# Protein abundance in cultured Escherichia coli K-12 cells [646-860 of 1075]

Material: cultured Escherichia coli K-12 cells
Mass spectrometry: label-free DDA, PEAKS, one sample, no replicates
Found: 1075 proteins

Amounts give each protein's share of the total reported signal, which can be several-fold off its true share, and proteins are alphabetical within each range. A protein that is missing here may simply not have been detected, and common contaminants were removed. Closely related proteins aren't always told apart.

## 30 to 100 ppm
Multidrug efflux pump subunit AcrB (acrB); Cation/acetate symporter ActP (actP); Aerotaxis receptor (aer); Alkyl hydroperoxide reductase subunit F (ahpF); Ornithine carbamoyltransferase subunit I (argI); 3-phosphoshikimate 1-carboxyvinyltransferase (aroA); Arsenate reductase (arsC); Aspartate ammonia-lyase (aspA); Beta-barrel assembly-enhancing protease (bepA); Thioredoxin/glutathione peroxidase BtuE (btuE); Chemotaxis protein CheW (cheW); Quinone reductase (chrR); Sulfate adenylyltransferase subunit 2 (cysD); Serine acetyltransferase (cysE); 3'(2'),5'-bisphosphate nucleotidase CysQ (cysQ); D-alanyl-D-alanine carboxypeptidase DacB (dacB); Dipeptidyl carboxypeptidase (dcp); D-alanine--D-alanine ligase A (ddlA); Cell division protein DedD (dedD); Deoxyribose-phosphate aldolase (deoC); Glyoxalase ElbB (elbB); Multidrug export protein EmrA (emrA); Fatty acid oxidation complex subunit alpha (fadB); Fumarate and nitrate reduction regulatory protein (fnr); Dihydrofolate reductase (folA); Cell division protein FtsN (ftsN).
Cell division protein FtsP (ftsP); Signal recognition particle receptor FtsY (ftsY); Glyoxylate/hydroxypyruvate reductase B (ghrB); Glutamate/aspartate import permease protein GltJ (gltJ); Glutaredoxin 2 (grxB); Glutathione synthetase (gshB); Protein HemY (hemY); Bifunctional protein HldE (hldE); Isoleucine--tRNA ligase (ileS); Octaprenyl diphosphate synthase (ispB); Potassium binding protein Kbp (kbp); High-affinity branched-chain amino acid transport ATP-binding protein LivF (livF); Lipopolysaccharide export system ATP-binding protein LptB (lptB); NAD-dependent malic enzyme (maeA); PTS system mannose-specific EIID component (manZ); Methionine aminopeptidase (map); Methionine synthase (metH); Membrane-bound lytic murein transglycosylase C (mltC); Molybdopterin synthase catalytic subunit (moaE); Molybdopterin molybdenumtransferase (moeA); Transcriptional repressor MprA (mprA); PTS system N-acetylglucosamine-specific EIICBA component (nagE); Nitrate/nitrite response regulator protein NarP (narP); Nickel-responsive regulator (nikR); Lipoprotein NlpE (nlpE); NADH-quinone oxidoreductase subunit B (nuoB).
NADH-quinone oxidoreductase subunit I (nuoI); DNA-binding dual transcriptional regulator OmpR (ompR); ATP-dependent 6-phosphofructokinase isozyme 2 (pfkB); Phenylalanine--tRNA ligase alpha subunit (pheS); Ribosomal protein L11 methyltransferase (prmA); Nitrogen regulatory protein (ptsN); Amidophosphoribosyltransferase (purF); 6-carboxy-5,6,7,8-tetrahydropterin synthase (queD); Nickel/cobalt homeostasis protein RcnB (rcnB); Transcriptional regulatory protein RcsB (rcsB); dITP/XTP pyrophosphatase (rdgB); Dual-specificity RNA methyltransferase RlmN (rlmN); Exoribonuclease 2 (rnb); Protein rof (rof); Anti-sigma-E factor RseA (rseA); Ion-translocating oxidoreductase complex subunit G (rsxG); N-methyl-L-tryptophan oxidase (solA); Biosynthetic arginine decarboxylase (speA); Spermidine N(1)-acetyltransferase (speG); Toxin-antitoxin biofilm protein TabA (tabA); Sulfur carrier protein ThiS adenylyltransferase (thiF); Sulfur carrier protein ThiS (thiS); Tol-Pal system protein TolR (tolR); tRNA (cytidine/uridine-2'-O-)-methyltransferase TrmJ (trmJ); Ubiquinone biosynthesis O-methyltransferase (ubiG); Ubiquinone biosynthesis accessory factor UbiK (ubiK).
Inner membrane protein YagU (yagU); UPF0434 protein YcaR (ycaR); UPF0502 protein YceH (yceH); Uncharacterized protein YciO (yciO); Probable transcriptional regulatory protein YeeN (yeeN); Uncharacterized Nudix hydrolase YfcD (yfcD); Uncharacterized protein YffS (yffS); Disulfide-bond oxidoreductase YghU (yghU); Probable deoxycholate-binding periplasmic protein YgiS (ygiS); Uncharacterized protein YhhM (yhhM); Uncharacterized protein YibT (yibT); AsmA family protein YicH (yicH); Uncharacterized protein YidQ (yidQ); Sel1-repeat-containing protein YjcO (yjcO); Probable L,D-transpeptidase YnhG (ynhG); Protein YnjB (ynjB); N(4)-acetylcytidine amidohydrolase (yqfB); Protein YrdA (yrdA); Putative carboxymethylenebutenolidase (ysgA); Galactofuranose-binding protein YtfQ (ytfQ).

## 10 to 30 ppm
N-acetylmuramoyl-L-alanine amidase AmiA (amiA); N-acetylmuramoyl-L-alanine amidase AmiB (amiB); N-acetylmuramoyl-L-alanine amidase AmiC (amiC); Arginine--tRNA ligase (argS); 3-dehydroquinate dehydratase (aroD); Shikimate kinase 2 (aroL); Aspartate--ammonia ligase (asnA); Asparagine synthetase B [glutamine-hydrolyzing] (asnB); 6-phospho-beta-glucosidase BglA (bglA); ATP-dependent dethiobiotin synthetase BioD 1 (bioD1); Cytochrome c-type biogenesis protein CcmE (ccmE); Protein-glutamate methylesterase/protein-glutamine glutaminase (cheB); OriC-binding nucleoid-associated protein (cnu); NAD-dependent protein deacylase (cobB); HTH-type transcriptional repressor ComR (comR); Periplasmic protein CpxP (cpxP); Sulfur acceptor protein CsdE (csdE).
Peptide transporter CstA (cstA); Iron-sulfur cluster assembly protein CyaY (cyaY); Sulfate/thiosulfate import ATP-binding protein CysA (cysA); D-cysteine desulfhydrase (dcyD); D-alanine--D-alanine ligase B (ddlB); PEP-dependent dihydroxyacetone kinase, phosphoryl donor subunit DhaM (dhaM); Quinone-dependent D-lactate dehydrogenase (dld); Dipeptide transport ATP-binding protein DppF (dppF); Phosphoethanolamine transferase EptC (eptC); Biopolymer transport protein ExbD (exbD); Long-chain-fatty-acid--CoA ligase (fadD); Fatty acid metabolism regulator protein (fadR); Fructose-bisphosphate aldolase class 1 (fbaB); Flagellar FliJ protein (fliJ); Flagellar hook-length control protein (fliK); Flagellar motor switch protein FliM (fliM); 4-aminobutyrate aminotransferase GabT (gabT).
UDP-glucose 4-epimerase (galE); Glycine dehydrogenase (decarboxylating) (gcvP); Glutathione hydrolase proenzyme (ggt); Glyoxylate/hydroxypyruvate reductase A (ghrA); Glucokinase (glk); Glutamine--fructose-6-phosphate aminotransferase [isomerizing] (glmS); Glutamine--tRNA ligase (glnS); Hydroxyacylglutathione hydrolase GloC (gloC); Anaerobic glycerol-3-phosphate dehydrogenase subunit A (glpA); L-glyceraldehyde 3-phosphate reductase (gpr); Glutaredoxin 1 (grxA); DNA gyrase subunit B (gyrB); 7alpha-hydroxysteroid dehydrogenase (hdhA); Delta-aminolevulinic acid dehydratase (hemB); Histidine biosynthesis bifunctional protein HisB (hisB); Hypoxanthine phosphoribosyltransferase (hpt); Hexitol phosphatase A (hxpA).
Hexitol phosphatase B (hxpB); Acid stress protein IbaG (ibaG); 3-deoxy-D-manno-octulosonate 8-phosphate phosphatase KdsC (kdsC); Elongation factor 4 (lepA); Maltose/maltodextrin-binding periplasmic protein (malE); Homoserine O-succinyltransferase (metAS); Cystathionine beta-lyase MetC (metC); Met repressor (metJ); Bifunctional aspartokinase/homoserine dehydrogenase 2 (metL); Galactose/methyl galactoside import ATP-binding protein MglA (mglA); Cell division topological specificity factor (minE); Motility protein A (motA); Penicillin-binding protein 1B (mrcB); Large-conductance mechanosensitive channel (mscL); Chromosome partition protein MukE (mukE); UDP-N-acetylglucosamine 1-carboxyvinyltransferase (murA); Putative N-acetylmannosamine-6-phosphate 2-epimerase (nanE).
Nitrate/nitrite response regulator protein NarL (narL); Oxygen-insensitive NADPH nitroreductase (nfsA); Ribonucleoside-diphosphate reductase 1 subunit alpha (nrdA); Ribonucleoside-diphosphate reductase 1 subunit beta (nrdB); HTH-type transcriptional repressor NsrR (nsrR); Oligoribonuclease (orn); Pantothenate synthetase (panC); Alkaline phosphatase (phoA); Metalloprotease PmbA (pmbA); Nicotinamide-nucleotide amidohydrolase PncC (pncC); Gamma-glutamyl phosphate reductase (proA); Glutamate 5-kinase (proB); Glycine betaine/proline betaine-binding periplasmic protein (proX); Peptidyl-tRNA hydrolase (pth); Formate-dependent phosphoribosylglycinamide formyltransferase (purT); Dihydroorotase (pyrC); CTP synthase (pyrG).
Ribose import ATP-binding protein RbsA (rbsA); GTP cyclohydrolase-2 (ribA); Ribosomal protein uL16 3-hydroxylase (roxA); ECF RNA polymerase sigma-E factor (rpoE); Ribosomal silencing factor RsfS (rsfS); Soluble pyridine nucleotide transhydrogenase (sthA); Iron-sulfur cluster assembly protein SufA (sufA); Hydroxymethylpyrimidine/phosphomethylpyrimidine kinase (thiD); Tol-Pal system protein TolQ (tolQ); Thioredoxin 2 (trxC); Threonylcarbamoyl-AMP synthase (tsaC); tRNA threonylcarbamoyladenosine biosynthesis protein TsaE (tsaE); T-protein (tyrA); Mannonate dehydratase (uxuA); Exodeoxyribonuclease 7 small subunit (xseB); Exodeoxyribonuclease III (xthA); D-xylose-binding periplasmic protein (xylF).
Protein/nucleic acid deglycase 3 (yajL); Uncharacterized oxidoreductase YciK (yciK); Protein YeeZ (yeeZ); Outer membrane protein YfaZ (yfaZ); UPF0381 protein YfcZ (yfcZ); Uncharacterized tRNA/rRNA methyltransferase YfiF (yfiF); Uncharacterized protein YggL (yggL); Protein YhgF (yhgF); Uncharacterized protein YhiI (yhiI); Alpha-D-glucose 1-phosphate phosphatase YihX (yihX); HTH-type transcriptional regulator YjdC (yjdC); Protein YjdM (yjdM); Uncharacterized protein YjjA (yjjA); Flavodoxin YqcA (yqcA); Uncharacterized protein YtfJ (ytfJ).